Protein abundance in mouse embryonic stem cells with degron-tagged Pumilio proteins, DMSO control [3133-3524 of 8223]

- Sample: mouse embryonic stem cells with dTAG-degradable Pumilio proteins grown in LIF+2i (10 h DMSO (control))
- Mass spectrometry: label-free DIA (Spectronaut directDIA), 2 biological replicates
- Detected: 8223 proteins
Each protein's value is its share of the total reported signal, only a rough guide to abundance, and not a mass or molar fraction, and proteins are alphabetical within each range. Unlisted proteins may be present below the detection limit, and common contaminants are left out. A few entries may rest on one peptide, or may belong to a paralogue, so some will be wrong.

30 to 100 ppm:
gene	protein
Abhd11	sn-1-specific diacylglycerol lipase ABHD11
Abt1	Activator of basal transcription 1
Acad8	Isobutyryl-CoA dehydrogenase, mitochondrial
Acadl	Long-chain specific acyl-CoA dehydrogenase, mitochondrial
Acat1	Acetyl-CoA acetyltransferase, mitochondrial
Acot13	Acyl-coenzyme A thioesterase 13
Acp5	Tartrate-resistant acid phosphatase type 5
Actr8	Actin-related protein 8
Ada	Adenosine deaminase
Adar	Double-stranded RNA-specific adenosine deaminase
Aen	Apoptosis-enhancing nuclease
Aga	N(4)-(beta-N-acetylglucosaminyl)-L-asparaginase
Agtrap	Type-1 angiotensin II receptor-associated protein
Ahsa2	Activator of 90 kDa heat shock protein ATPase homolog 2
Aldh1l1	Cytosolic 10-formyltetrahydrofolate dehydrogenase
Ampd2	AMP deaminase 2
Anapc1	Anaphase-promoting complex subunit 1
Anapc2	Anaphase-promoting complex subunit 2
Anxa2	Annexin A2
Ap3b2	AP-3 complex subunit beta-2
Ap3d1	AP-3 complex subunit delta-1
Ap3s2	AP-3 complex subunit sigma-2
Arl6ip5	PRA1 family protein 3
Armc1	Armadillo repeat-containing protein 1
Armc6	Armadillo repeat-containing protein 6
Asrgl1	Isoaspartyl peptidase/L-asparaginase
Atp6ap1	V-type proton ATPase subunit S1
Atp6ap2	Renin receptor
Babam1	BRISC and BRCA1-A complex member 1
Babam2	BRISC and BRCA1-A complex member 2
Baz1a	Bromodomain adjacent to zinc finger domain protein 1A
Bcl2l13	Bcl-2-like protein 13
Bcl7c	B-cell CLL/lymphoma 7 protein family member C
Bid	BH3-interacting domain death agonist
Blm	RecQ-like DNA helicase BLM
Brca1	Breast cancer type 1 susceptibility protein homolog
Brd7	Bromodomain-containing protein 7
Brk1	Protein BRICK1
Brms1	Breast cancer metastasis-suppressor 1 homolog
Brox	BRO1 domain-containing protein BROX
Bud13	BUD13 homolog
C1d	Nuclear nucleic acid-binding protein C1D
Carhsp1	Calcium-regulated heat stable protein 1
Cask	Peripheral plasma membrane protein CASK
Casp7	Caspase-7
Castor1	Cytosolic arginine sensor for mTORC1 subunit 1
Cbl	E3 ubiquitin-protein ligase CBL
Cc2d1a	Coiled-coil and C2 domain-containing protein 1A
Ccdc186	Coiled-coil domain-containing protein 186
Ccdc9	Coiled-coil domain-containing protein 9
Ccz1	Vacuolar fusion protein CCZ1 homolog
Cdc20	Cell division cycle protein 20 homolog
Cdc27	Cell division cycle protein 27 homolog
Cdk5rap3	CDK5 regulatory subunit-associated protein 3
Cdyl2	Chromodomain Y-like protein 2
Cenpa	Histone H3-like centromeric protein A
Cep43	Centrosomal protein 43
Cep76	Centrosomal protein of 76 kDa
Cert1	Ceramide transfer protein
Cfap20	Cilia- and flagella-associated protein 20
Chtf18	Chromosome transmission fidelity protein 18 homolog
Cks2	Cyclin-dependent kinases regulatory subunit 2
Cldn4	Claudin-4
Clint1	Clathrin interactor 1
Cmc2	COX assembly mitochondrial protein 2 homolog
Cmtm7	CKLF-like MARVEL transmembrane domain-containing protein 7
Cnot7	CCR4-NOT transcription complex subunit 7
Cog1	Conserved oligomeric Golgi complex subunit 1
Cog4	Conserved oligomeric Golgi complex subunit 4
Cog5	Conserved oligomeric Golgi complex subunit 5
Commd9	COMM domain-containing protein 9
Copg1	Coatomer subunit gamma-1
Coprs	Coordinator of PRMT5 and differentiation stimulator
Cops7b	COP9 signalosome complex subunit 7b
Coq6	Ubiquinone biosynthesis monooxygenase COQ6, mitochondrial
Cotl1	Coactosin-like protein
Cox17	Cytochrome c oxidase copper chaperone
Cpped1	Serine/threonine-protein phosphatase CPPED1
Cpt2	Carnitine O-palmitoyltransferase 2, mitochondrial
Crebbp	Histone lysine acetyltransferase CREBBP
Csk	Tyrosine-protein kinase CSK
Csnk1d	Casein kinase I isoform delta
Ctdspl2	CTD small phosphatase-like protein 2
Ctsa	Lysosomal protective protein
Ctsz	Cathepsin Z
Cwc25	Pre-mRNA-splicing factor CWC25 homolog
Daxx	Death domain-associated protein 6
Dclk2	Serine/threonine-protein kinase DCLK2
Dctn3	Dynactin subunit 3
Dcxr	L-xylulose reductase
Ddrgk1	DDRGK domain-containing protein 1
Dennd10	DENN domain-containing protein 10
Dennd4c	DENN domain-containing protein 4C
Dglucy	D-glutamate cyclase, mitochondrial
Dhcr7	7-dehydrocholesterol reductase
Dhx33	ATP-dependent RNA helicase DHX33
Dhx57	Putative ATP-dependent RNA helicase DHX57
Dnajb12	DnaJ homolog subfamily B member 12
Dnajc3	DnaJ homolog subfamily C member 3
Dock6	Dedicator of cytokinesis protein 6
Dync1li2	Cytoplasmic dynein 1 light intermediate chain 2
Dyrk1a	Dual specificity tyrosine-phosphorylation-regulated kinase 1A
Ecd	Protein ecdysoneless homolog
Eefsec	Selenocysteine-specific elongation factor
Ehhadh	Peroxisomal bifunctional enzyme
Ehmt2	Histone-lysine N-methyltransferase EHMT2
Ensa	Alpha-endosulfine
Ep300	Histone acetyltransferase p300
Erc1	ELKS/Rab6-interacting/CAST family member 1
Erlin1	Erlin-1
Etv5	ETS translocation variant 5
Exoc3	Exocyst complex component 3
Exoc8	Exocyst complex component 8
Eya3	Protein phosphatase EYA3
Fads2	Acyl-CoA 6-desaturase
FAM120A	Constitutive coactivator of PPAR-gamma-like protein 1
Fbxo6	F-box only protein 6
Fcho2	F-BAR domain only protein 2
Fech	Ferrochelatase, mitochondrial
Fgd1	FYVE, RhoGEF and PH domain-containing protein 1
Fkbp11	Peptidyl-prolyl cis-trans isomerase FKBP11
Flii	Protein flightless-1 homolog
Flot1	Flotillin-1
Fnbp1	Formin-binding protein 1
Foxj2	Forkhead box protein J2
Fxn	Frataxin, mitochondrial
Fyttd1	UAP56-interacting factor
Gale	UDP-glucose 4-epimerase
Galm	Galactose mutarotase
Galnt1	Polypeptide N-acetylgalactosaminyltransferase 1
Gins3	DNA replication complex GINS protein PSF3
Gle1	mRNA export factor GLE1
Glmn	Glomulin
Gnas	Guanine nucleotide-binding protein G(s) subunit alpha isoforms short
Gng12	Guanine nucleotide-binding protein G(I)/G(S)/G(O) subunit gamma-12
Golga2	Golgin subfamily A member 2
Golga5	Golgin subfamily A member 5
Gpaa1	GPI-anchor transamidase component GPAA1
Gramd1a	Protein Aster-A
Gstp2	Glutathione S-transferase P 2
Gtf2a2	Transcription initiation factor IIA subunit 2
Gtf2h3	General transcription factor IIH subunit 3
Gtf2h4	General transcription factor IIH subunit 4
Gtf2h5	General transcription factor IIH subunit 5
Gys1	Glycogen [starch] synthase, muscle
H2ac20	Histone H2A type 2-C
H3c1	Histone H3.1
Haus8	HAUS augmin-like complex subunit 8
Hbs1l	HBS1-like protein
Helb	DNA helicase B
Helz	Probable helicase with zinc finger domain
Hgh1	Protein HGH1 homolog
Hgsnat	Heparan-alpha-glucosaminide N-acetyltransferase
Hic2	Hypermethylated in cancer 2 protein
Hmgb3	High mobility group protein B3
Hp1bp3	Heterochromatin protein 1-binding protein 3
Htatsf1	17S U2 SnRNP complex component HTATSF1
Hypk	Huntingtin-interacting protein K
Ifitm2	Interferon-induced transmembrane protein 2
Ift56	Intraflagellar transport protein 56
Ipo8	Importin-8
Jade3	Protein Jade-3
Katna1	Katanin p60 ATPase-containing subunit A1
Kdm4b	Lysine-specific demethylase 4B
Keap1	Kelch-like ECH-associated protein 1
Kif15	Kinesin-like protein KIF15
Klf5	Krueppel-like factor 5
Kyat3	Kynurenine--oxoglutarate transaminase 3
Lancl1	Glutathione S-transferase LANCL1
Lemd2	LEM domain-containing protein 2
Lnpk	Endoplasmic reticulum junction formation protein lunapark
Lrch1	Leucine-rich repeat and calponin homology domain-containing protein 1
Lrch4	Leucine-rich repeat and calponin homology domain-containing protein 4
Lrp2	Low-density lipoprotein receptor-related protein 2
Lsm14b	Protein LSM14 homolog B
Ltn1	E3 ubiquitin-protein ligase listerin
Luzp1	Leucine zipper protein 1
Mafg	Transcription factor MafG
Mcm3ap	Germinal-center associated nuclear protein
Mcts2	Malignant T-cell-amplified sequence 2
Med10	Mediator of RNA polymerase II transcription subunit 10
Men1	Menin
Mindy1	Ubiquitin carboxyl-terminal hydrolase MINDY-1
Mipep	Mitochondrial intermediate peptidase
Mkrn2	E3 ubiquitin-protein ligase makorin-2
Mme	Neprilysin
Morc1	MORC family CW-type zinc finger protein 1
Mrpl1	Large ribosomal subunit protein uL1m
Mrpl19	Large ribosomal subunit protein bL19m
Mrpl27	Large ribosomal subunit protein bL27m
Mrps10	Small ribosomal subunit protein uS10m
Mrps18a	Large ribosomal subunit protein mL66
Mrps33	Small ribosomal subunit protein mS33
Msi2	RNA-binding protein Musashi homolog 2
Mt-Cyb	Cytochrome b
Mtfr1l	Mitochondrial fission regulator 1-like
Mtmr12	Myotubularin-related protein 12
Mtmr2	Phosphatidylinositol-3,5-bisphosphate 3-phosphatase MTMR2
Mtpap	Poly(A) RNA polymerase, mitochondrial
Mylk2	Myosin light chain kinase 2, skeletal/cardiac muscle
Myo10	Unconventional myosin-X
Nabp2	SOSS complex subunit B1
Nadk2	NAD kinase 2, mitochondrial
Naf1	H/ACA ribonucleoprotein complex non-core subunit NAF1
Nck1	SH2/SH3 adapter protein Nck1
Ncoa5	Nuclear receptor coactivator 5
Nde1	Nuclear distribution protein nudE homolog 1
Ndrg3	Protein NDRG3
Ndufv3	NADH dehydrogenase [ubiquinone] flavoprotein 3, mitochondrial
Nectin2	Nectin-2
Nefl	Neurofilament light polypeptide
Nepro	Nucleolus and neural progenitor protein
Nfrkb	Nuclear factor related to kappa-B-binding protein
Nlrp4f	NACHT, LRR and PYD domains-containing protein 4F
Nr0b1	Nuclear receptor subfamily 0 group B member 1
Nsdhl	Sterol-4-alpha-carboxylate 3-dehydrogenase, decarboxylating
Nt5c	5'(3')-deoxyribonucleotidase, cytosolic type
Nt5c2	Cytosolic purine 5'-nucleotidase
Ntan1	Protein N-terminal asparagine amidohydrolase
Nub1	NEDD8 ultimate buster 1
Odf2	Outer dense fiber protein 2
Osbpl10	Oxysterol-binding protein-related protein 10
Osbpl1a	Oxysterol-binding protein-related protein 1
Paip2b	Polyadenylate-binding protein-interacting protein 2B
Pakap	PALM2-AKAP2 fusion protein
Pcca	Propionyl-CoA carboxylase alpha chain, mitochondrial
Pccb	Propionyl-CoA carboxylase beta chain, mitochondrial
Pcyt1b	Choline-phosphate cytidylyltransferase B
Pdcd2l	Programmed cell death protein 2-like
Pex13	Peroxisomal membrane protein PEX13
Pex19	Peroxisomal biogenesis factor 19
Phrf1	PHD and RING finger domain-containing protein 1
Pi4k2a	Phosphatidylinositol 4-kinase type 2-alpha
Pik3c3	Phosphatidylinositol 3-kinase catalytic subunit type 3
Pik3r4	Phosphoinositide 3-kinase regulatory subunit 4
Pikfyve	1-phosphatidylinositol 3-phosphate 5-kinase
Pip4k2c	Phosphatidylinositol 5-phosphate 4-kinase type-2 gamma
Plcg1	1-phosphatidylinositol 4,5-bisphosphate phosphodiesterase gamma-1
Plpp3	Phospholipid phosphatase 3
Plxna1	Plexin-A1
Pnisr	Arginine/serine-rich protein PNISR
Pofut1	GDP-fucose protein O-fucosyltransferase 1
Pole2	DNA polymerase epsilon subunit 2
Pop4	Ribonuclease P protein subunit p29
Pou2f3	POU domain, class 2, transcription factor 3
Ppip5k2	Inositol hexakisphosphate and diphosphoinositol-pentakisphosphate kinase 2
Ppp1r2	Protein phosphatase inhibitor 2
Prkaa1	5'-AMP-activated protein kinase catalytic subunit alpha-1
Prkag1	5'-AMP-activated protein kinase subunit gamma-1
Prkcd	Protein kinase C delta type
Psme2	Proteasome activator complex subunit 2
Pstk	L-seryl-tRNA(Sec) kinase
Ptges	Prostaglandin E synthase
Ptges2	Prostaglandin E synthase 2
Ptk2	Focal adhesion kinase 1
Ptpn23	Tyrosine-protein phosphatase non-receptor type 23
Q80WR5	UPF0688 protein C1orf174 homolog
Q9D7E4	UPF0449 protein C19orf25 homolog
Qprt	Nicotinate-nucleotide pyrophosphorylase [carboxylating]
Qrich1	Transcriptional regulator QRICH1
Qtrt2	Queuine tRNA-ribosyltransferase accessory subunit 2
Rab11fip5	Rab11 family-interacting protein 5
Rab4b	Ras-related protein Rab-4B
Rabggtb	Geranylgeranyl transferase type-2 subunit beta
Raf1	RAF proto-oncogene serine/threonine-protein kinase
Ranbp10	Ran-binding protein 10
Ranbp9	Ran-binding protein 9
Rap1b	Ras-related protein Rap-1b
Rbfox2	RNA binding protein fox-1 homolog 2
Rbm38	RNA-binding protein 38
Rbm5	RNA-binding protein 5
Rcor1	REST corepressor 1
Rest	RE1-silencing transcription factor
Rexo2	Oligoribonuclease, mitochondrial
Ric8a	Chaperone Ric-8A
Riok1	Serine/threonine-protein kinase RIO1
Riox1	Ribosomal oxygenase 1
Rnf20	E3 ubiquitin-protein ligase BRE1A
Rnf220	E3 ubiquitin-protein ligase Rnf220
Rnf40	E3 ubiquitin-protein ligase BRE1B
Rp2	Protein XRP2
Rps19bp1	Active regulator of SIRT1
Rragc	Ras-related GTP-binding protein C
Rreb1	Ras-responsive element-binding protein 1
Rrn3	RNA polymerase I-specific transcription initiation factor RRN3
Rrp36	Ribosomal RNA processing protein 36 homolog
Rrp8	Ribosomal RNA-processing protein 8
Rwdd1	RWD domain-containing protein 1
Sap130	Histone deacetylase complex subunit SAP130
Scaf1	Splicing factor, arginine/serine-rich 19
Scfd2	Sec1 family domain-containing protein 2
Scyl2	SCY1-like protein 2
Sde2	Splicing regulator SDE2
Sdf2l1	Stromal cell-derived factor 2-like protein 1
Sdhaf2	Succinate dehydrogenase assembly factor 2, mitochondrial
Sec63	Translocation protein SEC63 homolog
Selenot	Thioredoxin reductase-like selenoprotein T
Sema4b	Semaphorin-4B
Senp1	Sentrin-specific protease 1
Septin10	Septin-10
Setdb1	Histone-lysine N-methyltransferase SETDB1
Sgo2a	Shugoshin 2A
Sh3bp4	SH3 domain-binding protein 4
Sipa1l2	Signal-induced proliferation-associated 1-like protein 2
Slc12a2	Solute carrier family 12 member 2
Slc12a4	Solute carrier family 12 member 4
Slk	STE20-like serine/threonine-protein kinase
Slmap	Sarcolemmal membrane-associated protein
Smap	Small acidic protein
Smap1	Stromal membrane-associated protein 1
Snap29	Synaptosomal-associated protein 29
Snx12	Sorting nexin-12
Sp1	Transcription factor Sp1
Spc25	Kinetochore protein Spc25
Spg7	Mitochondrial inner membrane m-AAA protease component paraplegin
Spin1	Spindlin-1
Sqstm1	Sequestosome-1
Srpk2	SRSF protein kinase 2
Stat4	Signal transducer and activator of transcription 4
Stk4	Serine/threonine-protein kinase 4
Stn1	CST complex subunit STN1
Strn	Striatin
Stxbp3	Syntaxin-binding protein 3
Susd2	Sushi domain-containing protein 2
Taf2	Transcription initiation factor TFIID subunit 2
Tarbp2	RISC-loading complex subunit TARBP2
Tbc1d10b	TBC1 domain family member 10B
Tbk1	Serine/threonine-protein kinase TBK1
Tbp	TATA-box-binding protein
Tbrg1	Transforming growth factor beta regulator 1
Tcea3	Transcription elongation factor A protein 3
Tent4b	Terminal nucleotidyltransferase 4B
Tfap2a	Transcription factor AP-2-alpha
Tfb1m	Dimethyladenosine transferase 1, mitochondrial
Tgif1	Homeobox protein TGIF1
Thap11	THAP domain-containing protein 11
Thyn1	Thymocyte nuclear protein 1
Tial1	Nucleolysin TIAR
Timm10	Mitochondrial import inner membrane translocase subunit Tim10
Timm17a	Mitochondrial import inner membrane translocase subunit Tim17-A
Tktl2	Transketolase-like protein 2
Tmed1	Transmembrane emp24 domain-containing protein 1
Tmem109	Voltage-gated monoatomic cation channel TMEM109
Tmem11	Transmembrane protein 11, mitochondrial
Tmem167a	Protein kish-A
Tmem192	Transmembrane protein 192
Tmem231	Transmembrane protein 231
Tmem263	Transmembrane protein 263
Tnfaip8l1	Tumor necrosis factor alpha-induced protein 8-like protein 1
Tnpo2	Transportin-2
Tns3	Tensin-3
Topbp1	DNA topoisomerase 2-binding protein 1
Tpm1	Tropomyosin alpha-1 chain
Tpp1	Tripeptidyl-peptidase 1
Trappc1	Trafficking protein particle complex subunit 1
Trappc2l	Trafficking protein particle complex subunit 2-like protein
Trappc4	Trafficking protein particle complex subunit 4
Trmt10c	tRNA methyltransferase 10 homolog C
Ttf2	Transcription termination factor 2
Tut4	Terminal uridylyltransferase 4
Txn2	Thioredoxin, mitochondrial
Txnl4a	Thioredoxin-like protein 4A
Uap1	UDP-N-acetylhexosamine pyrophosphorylase
Uba5	Ubiquitin-like modifier-activating enzyme 5
Ube2q1	Ubiquitin-conjugating enzyme E2 Q1
Ube2q2	Ubiquitin-conjugating enzyme E2 Q2
Ubr2	E3 ubiquitin-protein ligase UBR2
Ubxn4	UBX domain-containing protein 4
Uevld	Ubiquitin-conjugating enzyme E2 variant 3
Usp15	Ubiquitin carboxyl-terminal hydrolase 15
Usp47	Ubiquitin carboxyl-terminal hydrolase 47
Utp23	rRNA-processing protein UTP23 homolog
Vamp7	Vesicle-associated membrane protein 7
Vma12	Vacuolar ATPase assembly protein VMA12
Vps35l	VPS35 endosomal protein-sorting factor-like
Vps41	Vacuolar protein sorting-associated protein 41 homolog
Vps4a	Vacuolar protein sorting-associated protein 4A
Washc1	WASH complex subunit 1
Washc5	WASH complex subunit 5
Wipi2	WD repeat domain phosphoinositide-interacting protein 2
Yeats2	YEATS domain-containing protein 2
Zbtb43	Zinc finger and BTB domain-containing protein 43
Zfhx2	Zinc finger homeobox protein 2
Zfp809	Zinc finger protein 809
Zmpste24	CAAX prenyl protease 1 homolog
Zmym2	Zinc finger MYM-type protein 2
Znf326	DBIRD complex subunit ZNF326
Znf512	Zinc finger protein 512
Znf830	Zinc finger protein 830
Znhit3	Zinc finger HIT domain-containing protein 3
Znhit6	Box C/D snoRNA protein 1
Znrf2	E3 ubiquitin-protein ligase ZNRF2